Title: Glycoproteins secreted by mouse embryonic primary neurons, captured by click-sugar labelling (SPECS)

Primary neurons were cultured from mouse embryos whose mothers had or had not been given valproic acid during pregnancy. Valproic acid is an antiepileptic drug and histone deacetylase inhibitor, and prenatal exposure is a widely used mouse model of autism. In SPECS, cells are fed an azide-bearing sugar that is built into newly made glycoproteins, so proteins released into the medium can be pulled out by click chemistry away from serum proteins. This page pools both maternal treatment groups.

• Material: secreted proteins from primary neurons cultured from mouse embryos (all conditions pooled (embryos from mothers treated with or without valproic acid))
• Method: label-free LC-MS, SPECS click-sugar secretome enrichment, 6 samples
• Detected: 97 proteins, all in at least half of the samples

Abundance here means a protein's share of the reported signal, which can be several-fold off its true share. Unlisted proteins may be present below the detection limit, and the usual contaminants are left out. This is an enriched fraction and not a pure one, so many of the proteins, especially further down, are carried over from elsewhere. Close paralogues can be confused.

gene name	accession	protein	amount (%)
Clstn1/Taf13/Arhgap28	Q9EPL2	Calsyntenin-1	19
Chl1	P70232	Neural cell adhesion molecule L1-like protein	18
App	P12023	Amyloid-beta precursor protein	14
Sparcl1	P70663	SPARC-like protein 1	7.9
Aplp1/Rag2	Q03157	Amyloid beta precursor like protein 1	6
Nell2	Q61220	Protein kinase C-binding protein NELL2	5.3
Clstn3/Celsr3	Q99JH7	Calsyntenin-3	5.1
Ncan/Acan/Gjd4	P55066	Neurocan core protein	3.2
Nrcam	Q810U4	Neuronal cell adhesion molecule	2.9
Sez6	Q7TSK2	Seizure protein 6	2.1
Bcan	Q61361	Brevican core protein	1.5
Ncam1	P13595	Neural cell adhesion molecule 1	1.2
Aplp2	Q06335	Amyloid beta precursor like protein 2	1.1
Spock2	Q9ER58	Testican-2	1.1
Sez6l/Med1	Q6P1D5	Seizure 6-like protein	0.98
Ptprz1	B9EKR1	Receptor-type tyrosine-protein phosphatase zeta	0.72
Neo1	P97798	Neogenin	0.71
Mgat5	Q8R4G6	Alpha-1,6-mannosylglycoprotein 6-beta-N-acetylglucosaminyltransferase A	0.6
L1cam	P11627	Neural cell adhesion molecule L1	0.6
Clstn2	Q9ER65	Calsyntenin-2	0.48
Cntn2	Q61330	Contactin-2	0.41
Reln	Q60841	Reelin	0.38
Nrxn1	Q9CS84	Neurexin-1	0.37
Clu	Q06890	Clusterin	0.35
St8sia2	O35696	Alpha-2,8-sialyltransferase 8B	0.32
Tnr	Q8BYI9	Tenascin-R	0.3
Nlgn3	Q8BYM5	Neuroligin-3	0.29
Fam20c/Cad/Fam20a	Q5MJS3	Extracellular serine/threonine protein kinase FAM20C	0.28
Spock1	Q62288	Testican-1	0.28
Nlgn4l	B0F2B4	Neuroligin 4-like	0.25
Sfrp1	Q8C4U3	Secreted frizzled-related protein 1	0.18
Ids	Q08890	Iduronate 2-sulfatase	0.18
Qsox1	Q8BND5	Sulfhydryl oxidase 1	0.17
Mfge8	P21956	Lactadherin	0.15
Lingo1	Q9D1T0	Leucine-rich repeat and immunoglobulin-like domain-containing nogo receptor-interacting protein 1	0.14
Agrn	A2ASQ1	Agrin	0.14
Lrrc4b/Lrrc4c/Lrrc4	P0C192	Leucine-rich repeat-containing protein 4B	0.14
Tmem132a	Q922P8	Transmembrane protein 132A	0.13
Podxl2	Q8CAE9	Podocalyxin-like protein 2	0.13
Cspg5	Q71M36	Chondroitin sulfate proteoglycan 5	0.11
Cdh2	P15116	Cadherin-2	0.11
St8sia4	Q64692	CMP-N-acetylneuraminate-poly-alpha-2,8-sialyltransferase	0.11
Chga	P26339	Chromogranin-A	0.1
Atp6ap1	Q9R1Q9	V-type proton ATPase subunit S1	0.1
Ptprs	B0V2N1	Receptor-type tyrosine-protein phosphatase S	0.085
Sez6l2	Q4V9Z5	Seizure 6-like protein 2	0.079
Cx3cl1	O35188	Fractalkine	0.077
Olfm1	O88998	Noelin	0.075
Ldlr	P35951	Low-density lipoprotein receptor	0.067
Tnc	Q80YX1	Tenascin	0.064
Gpc2	Q8BKV1	Glypican-2	0.056
Draxin	Q6PAL1	Draxin	0.054
Nrxn3	Q6P9K9	Neurexin-3	0.054
Ywhae	P62259	14-3-3 protein epsilon	0.054
Ndst1/Ndst2	Q3UHN9	Bifunctional heparan sulfate N-deacetylase/N-sulfotransferase 1	0.053
Robo1	O89026	Roundabout homolog 1	0.051
Dag1	Q62165	Dystroglycan 1	0.046
Nid1	P10493	Nidogen-1	0.045
Ptprk	P35822	Receptor-type tyrosine-protein phosphatase kappa	0.044
Ptgfrn	Q9WV91	Prostaglandin F2 receptor negative regulator	0.043
Nlgn1	Q99K10	Neuroligin-1	0.042
Actb/Acta2	P60710	Actin, cytoplasmic 1	0.042
Large1	Q9Z1M7	Xylosyl- and glucuronyltransferase LARGE1	0.04
Fbln1	Q08879	Fibulin-1	0.038
Ptprf	A2A8L5	Receptor-type tyrosine-protein phosphatase F	0.035
Psap	Q61207	Prosaposin	0.035
Ywhag	P61982	14-3-3 protein gamma	0.03
Eef2	P58252	Elongation factor 2	0.03
Man2a2	Q8BRK9	Alpha-mannosidase 2x	0.029
Gpm6a	P35802	Neuronal membrane glycoprotein M6-a	0.023
Ptprd	Q64487	Receptor-type tyrosine-protein phosphatase delta	0.021
Igfbpl1	Q80W15	Insulin-like growth factor-binding protein-like 1	0.021
Vcan	Q62059	Versican core protein	0.019
Xylt1	Q811B1	Xylosyltransferase 1	0.019
Pgam1	Q9DBJ1	Phosphoglycerate mutase 1	0.018
Hsp90ab1/Trap1	P11499	Heat shock protein HSP 90-beta	0.017
Lrrn1	Q61809	Leucine-rich repeat neuronal protein 1	0.015
Pcdh8	Q7TSK3	Protocadherin-8	0.014
Dner	Q8JZM4	Delta and Notch-like epidermal growth factor-related receptor	0.013
Actn1/Actn3	Q7TPR4	Alpha-actinin-1	0.013
Lgals3bp	Q07797	Galectin-3-binding protein	0.012
Dcc	P70211	Netrin receptor DCC	0.012
Nell1	Q2VWQ2	Protein kinase C-binding protein NELL1	0.012
Slit1/Slit2	Q80TR4	Slit homolog 1 protein	0.012
Nlgn2	Q69ZK9	Neuroligin-2	0.011
Glg1	Q61543	Golgi apparatus protein 1	0.01
Bgn	P28653	Biglycan	0.0084
Ywhaq	P68254	14-3-3 protein theta	0.0081
Pltp	P55065	Phospholipid transfer protein	0.0075
Slitrk1	Q810C1	SLIT and NTRK-like protein 1	0.0058
Cacna2d1	O08532	Voltage-dependent calcium channel subunit alpha-2/delta-1	0.0047
Met	P16056	Hepatocyte growth factor receptor	0.0046
Ldhb	P16125	L-lactate dehydrogenase B chain	0.0046
Csf1	P07141	Macrophage colony-stimulating factor 1	0.004
Ldha/Ldhc	P06151	L-lactate dehydrogenase A chain	0.0031
B4galnt1	Q09200	Beta-1,4 N-acetylgalactosaminyltransferase 1	0.0024
Lingo2	Q3URE9	Leucine-rich repeat and immunoglobulin-like domain-containing nogo receptor-interacting protein 2	0.00057

The most abundant proteins are mostly ectodomains of membrane proteins shed into the medium, such as calsyntenins, CHL1, APP and its relatives APLP1 and APLP2, SEZ6 and NrCAM. Many of these are known substrates of the BACE1 and ADAM10 sheddases. Lecticans such as neurocan and brevican, and SPARCL1 and clusterin, also rank high; these are largely made by astrocytes, so some glial cells may be present in the cultures.